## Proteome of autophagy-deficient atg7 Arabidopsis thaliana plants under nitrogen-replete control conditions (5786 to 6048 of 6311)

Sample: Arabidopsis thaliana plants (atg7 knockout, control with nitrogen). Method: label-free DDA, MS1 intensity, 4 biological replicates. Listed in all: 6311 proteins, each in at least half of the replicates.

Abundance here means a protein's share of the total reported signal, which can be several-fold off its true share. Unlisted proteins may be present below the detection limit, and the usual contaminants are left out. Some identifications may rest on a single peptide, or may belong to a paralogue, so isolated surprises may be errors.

gene	accession	name	share (ppm)
VIP2	F4HQA1	Protein PAF1 homolog	0.45
RER2	Q9C9Z3	Protein RETICULATA-RELATED 2, chloroplastic	0.45
At1g17330	AT1G17330	cyclic nucleotidedependent phosphodiesterase 1	0.45
MAK3	O80438	N-alpha-acetyltransferase MAK3	0.45
At5g01390	AT5G01390	J domain-containing protein	0.45
PDCB2	Q9SD84	PLASMODESMATA CALLOSE-BINDING PROTEIN 2	0.44
NPF8.1	Q9M390	Protein NRT1/ PTR FAMILY 8.1	0.44
At3g63260	AT3G63260	non-specific serine/threonine protein kinase	0.44
SDN3	Q8RXK2	Small RNA degrading nuclease 3	0.44
At4g38225	AT4G38225	Glycerol kinase	0.44
CIPK9	Q9MAM1	CBL-interacting serine/threonine-protein kinase 9	0.44
At5g09270	AT5G09270	(thale cress) hypothetical protein	0.43
At2g37680	AT2G37680	Glucose-induced degradation-like protein	0.43
AT5G53820.1	AT5G53820.1		0.43
GRDP1	Q9ZQ47	Glycine-rich domain-containing protein 1	0.43
PNSB2	Q94AQ8	Photosynthetic NDH subunit of subcomplex B 2, chloroplastic	0.43
KIN7G	F4J394	Kinesin-like protein KIN-7G	0.43
EAP3	Q9S7R7	Protein ENDOPLASMIC RETICULUM-ARRESTED PEN3	0.42
PUB14	Q8VZ40	U-box domain-containing protein 14	0.42
MIOX2	O82200	Inositol oxygenase 2	0.42
At4g37310	AT4G37310	cytochrome P450, family 81, subfamily H, polypeptide 1	0.42
At5g58800	Q9LUX9	Probable NAD(P)H dehydrogenase (quinone) FQR1-like 3	0.42
At2g46260	O82343	BTB/POZ domain-containing protein At2g46260	0.42
At5g66675	Q8GW16	UPF0496 protein At5g66675	0.42
ARPC5A	Q9M117	Actin-related protein 2/3 complex subunit 5A	0.42
At1g35340	AT1G35340	ATP-dependent protease La (LON) domain protein	0.42
CID10	Q9SG10	Polyadenylate-binding protein-interacting protein 10	0.42
PHOX4	F4JTI1	Protein PHOX4	0.42
UXT3	Q8RXL8	UDP-xylose transporter 3	0.42
OPT3	O23482	Oligopeptide transporter 3	0.41
BLI	Q9LIQ9	Protein BLISTER	0.41
At1g27430	AT1G27430	GYF domain-containing protein	0.41
SF1	Q9LU44	Splicing factor-like protein 1	0.41
L2HGDH	Q9LES4	L-2-hydroxyglutarate dehydrogenase, mitochondrial	0.41
At1g72820	AT1G72820	Solute carrier family 25 member 44	0.41
At4g08280	AT4G08280	Glutaredoxin-like protein	0.41
At5g27670	Q94F49	Probable histone H2A.5	0.4
UGT74E2	Q9SYK9	UDP-glycosyltransferase 74E2	0.4
P4H1	Q9ZW86	Prolyl 4-hydroxylase 1	0.4
SKI3	F4I3Z5	Tetratricopeptide repeat protein SKI3	0.4
At3g48250	Q9STK5	Pentatricopeptide repeat-containing protein At3g48250, chloroplastic	0.4
At1g07645	AT1G07645	desiccation-induced 1VOC superfamily protein	0.4
At1g08880	O04848	Probable histone H2AXa	0.4
At1g57770	AT1G57770	FAD/NAD(P)-binding oxidoreductase family protein	0.4
IWS1	F4ICK8	Protein IWS1 homolog 1	0.4
At3g08910	AT3G08910	J domain-containing protein	0.39
At5g11240	AT5G11240	Nuclear Glucose-responsive WD40 protein1, GLUCOSE HYPERSENSITIVE 40	0.39
LLG1	Q9FKT1	GPI-anchored protein LLG1	0.39
AT5G66920.1	AT5G66920.1	SKU5 similar 17	0.39
At1g70020	AT1G70020	Uncharacterized protein	0.39
CRSP	Q9LNU1	CO(2)-response secreted protease	0.39
VP22-1	Q5M759	Vacuolar protein sorting-associated protein 22 homolog 1	0.39
DFRA	P51102	Dihydroflavonol 4-reductase	0.38
At1g04290	AT1G04290	(thale cress) hypothetical protein	0.38
At4g04180	AT4G04180	P-loop containing nucleoside triphosphate hydrolases superfamily protein	0.38
CDS2	O49639	Phosphatidate cytidylyltransferase 2	0.38
FKBP65	Q9FJL3	Peptidyl-prolyl cis-trans isomerase FKBP65	0.38
At1g73460	AT1G73460	plant-specific dual-specificity tyrosine phosphorylation-regulated kinase 2A	0.38
At5g16810	AT5G16810	Protein kinase domain-containing protein	0.38
NADK2	Q9C5W3	NAD kinase 2, chloroplastic	0.38
At3g10020	AT3G10020	HYPOXIA RESPONSE UNKNOWN PROTEIN 26	0.37
RDL2	Q9LT77	Probable cysteine protease RDL2	0.37
IMPDH	P47996	Inosine-5'-monophosphate dehydrogenase 1	0.37
DSS1(I)	Q9XIR8	Protein DELETION OF SUV3 SUPPRESSOR 1(I)	0.37
At2g17320	AT2G17320	AT2G17320 protein	0.37
TPR4	Q27GK7	Topless-related protein 4	0.36
At2g41600	AT2G41600	Mitochondrial glycoprotein family protein	0.36
HRD1B	Q6NPT7	ERAD-associated E3 ubiquitin-protein ligase HRD1B	0.36
PIN3	Q9S7Z8	Auxin efflux carrier component 3	0.36
KAKU4	Q949W6	Protein KAKU4	0.36
RPS26B	Q8LPJ7	Small ribosomal subunit protein eS26z	0.36
TOL9	Q8L860	TOM1-like protein 9	0.36
At3g03305	Q0WVZ1	Putative metallophosphoesterase At3g03305	0.36
MTP1	Q9ZT63	Metal tolerance protein 1	0.36
CML26	Q9C9U8	Probable calcium-binding protein CML26	0.36
EDR1	Q9FPR3	Serine/threonine-protein kinase EDR1	0.35
REIL2	Q9ZQ18	Cytoplasmic 60S subunit biogenesis factor REI1 homolog 2	0.35
RAP74	Q9SU25	Transcription initiation factor IIF subunit alpha	0.35
At4g35110	AT4G35110	phospholipase-like protein 4	0.35
CCC1	Q2UVJ5	Cation-chloride cotransporter 1	0.35
At1g75560	AT1G75560	CCHC-type domain-containing protein	0.35
AT1G80210.1	AT1G80210.1	BRCA1/BRCA2-containing complex 36 homolog A	0.35
At4g30490	AT4G30490	AFG1-like ATPase family protein	0.35
At4g12310	AT4G12310	cytochrome P450, family 706, subfamily A, polypeptide 5	0.35
At5g40190	AT5G40190	RNA ligase/cyclic nucleotide phosphodiesterase family protein	0.34
STY8	O22558	Serine/threonine-protein kinase STY8	0.34
At5g44600	AT5G44600	S-adenosyl-L-methionine-dependent methyltransferases superfamily protein	0.34
At4g37420	AT4G37420	Glycosyltransferase family 92 protein	0.34
ATG11	Q9SUG7	Autophagy-related protein 11	0.34
GASA7	O82328	Gibberellin-regulated protein 7	0.34
At3g22142	AT3G22142	Bifunctional inhibitor/lipid-transfer protein/seed storage 2S albumin superfamily protein	0.34
OSCA1.8	Q9FVQ5	Hyperosmolality-gated Ca2+ permeable channel 1.8	0.33
At5g03610	Q9LZS7	GDSL esterase/lipase At5g03610	0.33
AT3G53030.1	AT3G53030.1	ser/arg-rich protein kinase 4	0.33
At1g64600	AT1G64600	At1g64600	0.33
PTEN2B	Q8H106	Phosphatidylinositol 3,4,5-trisphosphate 3-phosphatase and protein-tyrosine-phosphatase PTEN2B	0.33
ATJ8	Q9SAG8	Chaperone protein dnaJ 8, chloroplastic	0.33
At3g55140	AT3G55140	Pectate lyase	0.33
APK2	O49196	Adenylyl-sulfate kinase 2, chloroplastic	0.32
At4g28703	AT4G28703	(thale cress) hypothetical protein	0.32
At2g37050	AT2G37050	Salt Induced Malectin-like domain-containing Protein1	0.32
At3g20120	AT3G20120	cytochrome P450, family 705, subfamily A, polypeptide 21	0.32
At5g39120	Q9FIC9	Germin-like protein subfamily 1 member 15	0.32
CPK8	Q42438	Calcium-dependent protein kinase 8	0.32
CYP705A22	Q9LJY5	Cytochrome P450 705A22	0.32
XTH31	P93046	Xyloglucan endotransglucosylase/hydrolase protein 31	0.32
NAS3	O80483	Nicotianamine synthase 3	0.32
At5g61450	AT5G61450	P-loop containing nucleoside triphosphate hydrolases superfamily protein	0.32
UTR3	Q9M9S6	UDP-galactose/UDP-glucose transporter 3	0.32
AT4G20760.2	AT4G20760.2		0.32
LDL1	Q8VXV7	Lysine-specific histone demethylase 1 homolog 1	0.32
FRS3	Q9ZVC9	Protein FAR1-RELATED SEQUENCE 3	0.31
At1g64840	Q9XIR1	F-box/kelch-repeat protein At1g64840	0.31
AL3	Q9M2B4	PHD finger protein ALFIN-LIKE 3	0.31
AAA1	Q9SEX2	Katanin p60 ATPase-containing subunit A1	0.31
AFPH2	Q9SV55	AFP homolog 2	0.31
FAX6	Q9LJU6	Protein FATTY ACID EXPORT 6	0.31
At2g44370	AT2G44370	At2g44370	0.31
UBP23	Q9FPS4	Ubiquitin carboxyl-terminal hydrolase 23	0.31
At1g26690	Q9LQY3	Transmembrane emp24 domain-containing protein p24delta9	0.31
ISA1	O04196	Isoamylase 1, chloroplastic	0.3
At3g22520	AT3G22520	DUF7081 domain-containing protein	0.3
At3g61520	Q9M316	Pentatricopeptide repeat-containing protein At3g61520, mitochondrial	0.3
FPP4	Q0WSY2	Filament-like plant protein 4	0.3
OSCA1.4	F4HYR3	Hyperosmolality-gated Ca2+ permeable channel 1.4	0.3
RBL12	Q9FZ81	RHOMBOID-like protein 12, mitochondrial	0.29
FDM1	Q9S9P3	Factor of DNA methylation 1	0.29
APA3	Q9XEC4	Aspartic proteinase A3	0.29
MED27	Q8RWM3	Mediator of RNA polymerase II transcription subunit 27	0.29
At4g20330	AT4G20330	Transcription initiation factor IIE subunit beta	0.29
At5g45210	AT5G45210	Disease resistance protein (TIR-NBS-LRR class) family	0.29
PEX6	Q8RY16	Peroxisomal ATPase PEX6	0.29
GI	Q9SQI2	Protein GIGANTEA	0.29
PLA1	F4HX15	Phospholipase A I	0.29
SPHK2	F2Y4A3	Sphingosine kinase 2	0.29
At5g63260	Q5RJC5	Zinc finger CCCH domain-containing protein 67	0.28
At3g04010	AT3G04010	glucan endo-1,3-beta-D-glucosidase	0.28
CYP95	Q8RWY7	Peptidyl-prolyl cis-trans isomerase CYP95	0.28
At5g37010	AT5G37010	Uncharacterized protein	0.28
NUP96	Q8LLD0	Nuclear pore complex protein NUP96	0.28
UGT72E2	Q9LVR1	UDP-glycosyltransferase 72E2	0.28
CCD8	Q8VY26	Carotenoid cleavage dioxygenase 8, chloroplastic	0.28
At1g29700	AT1G29700	(thale cress) hypothetical protein	0.28
DDR4	F4IDY7	DDT domain-containing protein DDR4	0.28
AT4G12290.1	AT4G12290.1	Copper Amine Oxidase	0.27
At5g44450	Q5PP70	Alpha N-terminal protein methyltransferase 1	0.27
DJA6	Q9SJZ7	Chaperone protein dnaJ A6, chloroplastic	0.27
At2g15980	Q9XIM8	Pentatricopeptide repeat-containing protein At2g15980	0.27
PER30	Q9LSY7	Peroxidase 30	0.27
AMC6	O64519	Metacaspase-6	0.27
At1g55830	AT1G55830	(thale cress) hypothetical protein	0.27
PLM	Q9XIG2	Protein PHLOEM UNLOADING MODULATOR	0.27
BASS4	F4IZC4	Probable sodium/metabolite cotransporter BASS4, chloroplastic	0.27
At4g14096	Q94B46	F-box/LRR-repeat protein At4g14096	0.27
At4g34950	AT4G34950	MAJOR FACILITATOR SUPERFAMILY 1	0.26
ERD3	Q94II3	Probable methyltransferase PMT21	0.26
INVA	Q9FXA8	Alkaline/neutral invertase A, mitochondrial	0.26
At1g53345	AT1G53345	DHHA1 domain protein	0.26
AT5G46510.1	AT5G46510.1	VARIATION IN COMPOUND TRIGGERED ROOT growth response-like	0.26
REM1.4	Q9FFA5	Remorin 1.4	0.26
ECT4	A0A1P8AS03	YTH domain-containing protein ECT4	0.26
TMK4	Q9LK43	Receptor-like kinase TMK4	0.26
At2g14835	AT2G14835	Expressed protein	0.26
CYP86A1	P48422	Cytochrome P450 86A1	0.26
At1g09290	AT1G09290	Uncharacterized protein At1g09290	0.26
CPN60A2	Q56XV8	Chaperonin 60 subunit alpha 2, chloroplastic	0.26
At4g28780	Q9SVU5	GDSL esterase/lipase At4g28780	0.26
At3g18170	AT3G18170	Glycosyltransferase family 61 protein	0.26
VLN1	O81643	Villin-1	0.25
OXA1L	Q9SKD3	Mitochondrial inner membrane protein OXA1-like	0.25
At4g25300	AT4G25300	SRG1-like protein	0.25
UBP5	O22207	Ubiquitin carboxyl-terminal hydrolase 5	0.25
GLO4	Q9LJH5	Peroxisomal (S)-2-hydroxyacid oxidase GLO4	0.25
At5g53180	Q9FGL9	Polypyrimidine tract-binding protein homolog 2	0.25
At5g59410	AT5G59410	At5g59410	0.25
ASHR2	Q9ZUM9	Histone-lysine N-methyltransferase ASHR2	0.25
AT4G00800.1	AT4G00800.1	vacuolar protein sorting 8	0.25
At5g50840	AT5G50840	Alpha-taxilin-like protein	0.25
AN	O23702	C-terminal binding protein AN	0.25
AT5G35690.1	AT5G35690.1	Wss1/SPRTN type repair protease B	0.25
MNS1	Q9C512	Mannosyl-oligosaccharide 1,2-alpha-mannosidase MNS1	0.25
PPA4	Q9LFF9	Soluble inorganic pyrophosphatase 4	0.24
GRF12	Q9C5W6	14-3-3-like protein GF14 iota	0.24
SAC4	Q7XZU1	Phosphoinositide phosphatase SAC4	0.24
At1g54530	AT1G54530	EF-hand domain-containing protein	0.24
ENODL9	Q9LJU1	Early nodulin-like protein 9	0.24
At5g56730	Q9FJT9	Zinc protease PQQL-like	0.24
UGT84A4	O23402	UDP-glycosyltransferase 84A4	0.23
SNX2B	B9DFS6	Sorting nexin 2B	0.23
FC2	O04921	Ferrochelatase-2, chloroplastic	0.23
At1g53440	C0LGG9	Probable LRR receptor-like serine/threonine-protein kinase At1g53440	0.23
JMJ31	F4K2M8	Lysine-specific demethylase JMJ31	0.23
B'BETA	O04376	Serine/threonine protein phosphatase 2A 57 kDa regulatory subunit B' beta isoform	0.23
At3g03940	AT3G03940	Photoregulatory Protein Kinase 3, MUT9P-LIKE-KINASE 2, Arabidopsis EL1-like 3	0.23
At4g32610	AT4G32610	Copper ion binding protein	0.22
ERF113	Q9LYU3	Ethylene-responsive transcription factor ERF113	0.22
At1g65570	AT1G65570	Pectin lyase-like superfamily protein	0.22
TIC62	Q8H0U5	Protein TIC 62, chloroplastic	0.22
At1g77480	AT1G77480	Aspartic proteinase Asp1	0.22
At5g66950	AT5G66950	Uncharacterized protein At5g66950	0.22
At5g52882	AT5G52882	AT5G52882 protein	0.22
At2g29260	Q9ZW12	Tropinone reductase homolog At2g29260, chloroplastic	0.22
At3g29240	AT3G29240	AT3g29240/MXO21_9	0.22
VPS60-2	Q9FMC5	Vacuolar protein sorting-associated protein 60.2	0.22
DGS1	Q8GUK1	Protein DGS1, mitochondrial	0.21
At4g27900	AT4G27900	CCT motif family protein	0.21
RGI1	Q9LHP4	LRR receptor-like serine/threonine-protein kinase RGI1	0.21
PNC2	Q8VZS0	Peroxisomal adenine nucleotide carrier 2	0.21
At1g01930	AT1G01930	Uncharacterized protein At1g01930	0.21
CLC-C	Q96282	Chloride channel protein CLC-c	0.21
At1g72640	AT1G72640	At1g72640	0.21
At4g07820	AT4G07820	(thale cress) hypothetical protein	0.2
RBM25	Q8VY15	RNA-binding motif protein 25	0.2
SAG12	Q9FJ47	Senescence-specific cysteine protease SAG12	0.2
At4g32680	AT4G32680	GET1-interacting protein	0.2
FPG1	O80358	Formamidopyrimidine-DNA glycosylase	0.2
NTL9	F4JN35	Protein NTM1-like 9	0.2
UEV1A	Q93YP0	Ubiquitin-conjugating enzyme E2 variant 1A	0.2
FCLY	P57681	Farnesylcysteine lyase	0.2
At5g48370	AT5G48370	HotDog ACOT-type domain-containing protein	0.2
OSB2	Q8GXH3	Protein OSB2, chloroplastic	0.2
HSR4	Q8VZG2	Protein HYPER-SENSITIVITY-RELATED 4	0.2
At3g08860	Q9SR86	Alanine--glyoxylate aminotransferase 2 homolog 3, mitochondrial	0.19
At5g01470	AT5G01470	S-adenosyl-L-methionine-dependent methyltransferases superfamily protein	0.19
UGT73C1	Q9ZQ99	UDP-glycosyltransferase 73C1	0.19
PNC1	Q9MA90	Peroxisomal adenine nucleotide carrier 1	0.19
AT3G20960.2	AT3G20960.2	cytochrome P450, family 705, subfamily A, polypeptide 33	0.19
NUP160	Q9C811	Nuclear pore complex protein NUP160	0.19
At2g20330	AT2G20330	overly zinc sensitive3	0.19
OPT4	Q9FME8	Oligopeptide transporter 4	0.19
HAL3A	Q9SWE5	Phosphopantothenoylcysteine decarboxylase	0.19
At1g52740	Q9C944	Probable histone H2A variant 3	0.19
TFIIA-S	Q39236	Transcription initiation factor IIA subunit 2	0.19
SMG7	A9QM73	Nonsense-mediated mRNA decay factor SMG7	0.19
PIRL3	Q8W4Q3	Plant intracellular Ras-group-related LRR protein 3	0.18
BG2	P33157	Glucan endo-1,3-beta-glucosidase, acidic isoform	0.18
At4g28300	AT4G28300	Formin-like protein (DUF1421)	0.18
TAF6	Q9MAU3	Transcription initiation factor TFIID subunit 6	0.18
At5g19130	AT5G19130	GPI transamidase component family protein / Gaa1-like family protein	0.18
BCHB	F4I9T0	BEACH domain-containing protein B	0.18
At3g03030	Q9M8U4	F-box/LRR-repeat protein At3g03030	0.18
CPK12	Q42396	Calcium-dependent protein kinase 12	0.18
At3g47610	AT3G47610	(thale cress) hypothetical protein	0.18
At5g16870	AT5G16870	peptidyl-tRNA hydrolase	0.18
AT3G48050.1	AT3G48050.1	'shuttle' in chinese	0.18
SMC6B	Q9FII7	Structural maintenance of chromosomes protein 6B	0.18
POT13	Q8LPL8	Potassium transporter 13	0.17
TOM2A	Q9C5W7	Tobamovirus multiplication protein 2A	0.17
PUB48	Q3E9F5	U-box domain-containing protein 48	0.17
At4g02290	O81416	Endoglucanase 17	0.17
At5g28040	F4K5T4	Probable transcription factor At5g28040	0.17
FEN1	O65251	Flap endonuclease 1	0.17
QUA2	Q9C9Q8	Probable pectin methyltransferase QUA2	0.17
At5g61530	Q3E875	Uncharacterized Rho GTPase-activating protein At5g61530	0.17
AUG7	Q0WTP1	AUGMIN subunit 7	0.17
At5g53860	AT5G53860	ANGULATA 7, EMBRYO DEFECTIVE 2737, EMBRYO DEFECTIVE 64	0.17
At2g33000	AT2G33000	Ubiquitin-associated (UBA)/TS-N domain-containing protein-like protein	0.17
MFL1	Q9FHX2	Protein MITOFERRINLIKE 1, chloroplastic	0.17
At5g47940	AT5G47940	40S ribosomal protein S27	0.17
CHR24	Q8W103	Protein CHROMATIN REMODELING 24	0.16
ALKBH1A	Q9SA98	DNA N(6)-methyladenine demethylase ALKBH1A	0.16
DJ1C	Q8VY09	Protein DJ-1 homolog C	0.16
VHA-c2	P59228	V-type proton ATPase subunit c2	0.16